**Pseudomonas putida fdhA – Formaldehyde dehydrogenase**

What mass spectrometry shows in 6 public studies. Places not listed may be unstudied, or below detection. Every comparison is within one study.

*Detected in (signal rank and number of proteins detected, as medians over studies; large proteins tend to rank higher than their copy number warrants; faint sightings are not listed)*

• cultured cells [#1300 of 2600 (5 studies, 150 to 1900)]

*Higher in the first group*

• 2 g/L isoprenol vs glucose [Pseudomonas putida KT2440 wild-type cells carrying plasmid pTE518]: 4.9-fold (n=2)
• acetate vs glucose as sole carbon source [rhamnolipid-producing Pseudomonas putida JAG1 (KT2440 derivative) cells grown in M9 mineral medium]: 1.7-fold (n=5)

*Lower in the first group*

• L-malate added to D-alanine vs D-alanine alone [engineered Pseudomonas putida KT2440 strain grown in M9 minimal medium]: quantified only in alanine (n=3)